Parvalbumin alpha (PVALB) in Bos taurus

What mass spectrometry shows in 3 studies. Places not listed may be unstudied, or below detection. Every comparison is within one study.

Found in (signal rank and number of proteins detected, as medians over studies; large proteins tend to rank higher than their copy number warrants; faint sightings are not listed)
vitreous humor [no. 540 of 1200 (1 study)]
cerebral cortex [no. 590 of 1200 (1 study)]
arcuate nucleus [no. 2300 of 4300 (1 study)]